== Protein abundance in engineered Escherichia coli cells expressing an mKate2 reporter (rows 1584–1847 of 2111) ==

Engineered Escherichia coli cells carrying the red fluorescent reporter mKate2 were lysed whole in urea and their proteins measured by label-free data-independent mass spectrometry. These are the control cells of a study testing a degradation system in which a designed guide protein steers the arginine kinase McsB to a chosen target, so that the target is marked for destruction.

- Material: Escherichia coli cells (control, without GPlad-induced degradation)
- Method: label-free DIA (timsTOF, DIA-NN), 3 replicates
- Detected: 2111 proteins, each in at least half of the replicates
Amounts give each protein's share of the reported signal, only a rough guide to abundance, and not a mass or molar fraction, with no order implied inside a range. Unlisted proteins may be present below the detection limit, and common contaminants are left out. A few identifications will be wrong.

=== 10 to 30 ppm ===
- ACN81_09055
- aegA
- allB_2
- amiB
- ampG
- appA_1
- argD/dapC
- ascB
- astE
- betA
- betI
- BK292_03805
- BK292_04960
- BK292_06010
- BK292_07735
- BK292_09090
- BK292_09370
- BK292_09595
- BK292_09670
- BK292_09975
- BK292_12655
- BK292_14110
- BK292_14840
- BK292_15100
- BK292_16390
- BK292_16655
- BK292_17045
- BK292_17990
- BK292_18005
- BK292_18840
- BK292_21220
- BK292_24515
- BK292_24545
- BK292_24550
- BK292_27215
- BK292_27940
- caiD
- ccp
- cecR
- cheY
- cobO
- copA
- cpxP
- csrD
- cusS
- cvrA
- cynR_1
- cysA
- cysJ_2
- dgt
- dinG_1
- dinJ
- dkgA
- dnaC
- dppD
- dppF
- edd
- emtA
- feaR
- flgH
- fliA
- fliL
- frmA
- galR
- garK
- glgB
- gltK
- gsiA_1
- hexR
- hipA
- hisF
- hisP
- hybD
- iadA
- iap
- icc
- ilvI
- kamA
- kduD_1
- kup
- leuD
- lolD_2
- lpxA
- lysN
- lysP
- malF
- malZ
- mdoB
- mdtK
- mepM
- merA
- metA
- metC
- minE
- modA
- modC
- msrP
- murR
- murR_2
- mutT
- narJ
- nfrA
- nikR
- nrdE
- nudJ
- nudL
- nuoE
- paaX
- paaY
- pabA
- pdxK
- phoR
- pldB
- plsX_2
- potF_2
- pqqL
- prpB
- pspB
- purM
- puuA
- pxpA
- qseC
- qseE
- qseG
- queC
- ravA
- rbsR
- recB
- rfaH
- rffA
- rimK
- rnm
- rpsH
- rstB
- rsxB
- rtcB_2
- rumA
- sgrR
- slyD
- smrA
- sufS
- tatC
- tdcE
- traF
- treF
- treR
- tsr
- tus
- tusC
- ubiX
- uhpT
- uspC
- uspF
- uxaB
- wecB
- xdhB
- yaeJ
- yafD
- yaiW
- yajB
- yajI
- yajK
- ybhF_1
- ybjI
- ycbX
- yciE
- ycjG
- yddB
- ydeP
- ydgD
- ydhF
- yeaE
- yebE
- yebT
- yedI
- yeeX
- yehU
- yetF
- yfcF
- yfgG
- yfjB
- yggI
- yhbP
- yheU
- yhhW
- yhiQ
- yhjD
- yidE
- yihD
- yjbB
- yjcE
- yjdI
- yjgA
- yjjI
- yjjU
- ykgE
- ynfC
- yojI
- ypdA
- yphH
- yqjC
- ytfB
- zntB
- zur

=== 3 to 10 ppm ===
- A9X72_07415
- acrD
- ansP
- arnA
- aroM
- bcsZ
- bepA
- betT
- BK292_04345
- BK292_08150
- BK292_08265
- BK292_10790
- BK292_14375
- BK292_17020
- BK292_21205
- BK292_22515
- BK292_27140
- BK292_28175
- celF
- cheW
- dcuS
- dhaM
- dinI
- dmsA
- fadI
- fadJ
- fhuC
- galS
- glcF
- glgX
- glnL
- gmd
- gsiA_2
- hybE
- icaB_1
- kefG
- lolA
- lplT
- mak
- mazG
- menD
- msrB
- mtgA
- pdeR
- pdxA
- pmrB
- prmC
- pstC
- rmuC
- rpiA
- rpsR
- tmcA
- uhpB
- xerC
- yaeR
- ybdL
- yccX
- yciF
- ydbL
- yhhM